== ASIL2 (Trihelix transcription factor ASIL2), Arabidopsis thaliana ==

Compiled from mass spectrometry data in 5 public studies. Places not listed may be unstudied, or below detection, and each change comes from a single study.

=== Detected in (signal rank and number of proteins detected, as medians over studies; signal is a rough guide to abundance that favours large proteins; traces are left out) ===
- whole plant [#3000 of 10000 (1 study)]
- seed [#2900 of 7800 (1 study)]
- seedling [#4300 of 6800 (1 study)]

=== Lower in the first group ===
- lon1-1 mutant vs wild type Col-0 [8-day-old dark-grown seedlings of Arabidopsis thaliana]: 2.2-fold (n=3)

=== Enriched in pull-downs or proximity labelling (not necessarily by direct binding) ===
- AP1 pull-down vs YFP alone [GFP-trap pull-downs from nuclei of Arabidopsis thaliana shoot tissue]: 2.9-fold (n=3)
- CHR4 pull-down vs YFP alone [GFP-trap pull-downs from nuclei of Arabidopsis thaliana shoot tissue]: 29-fold (n=3)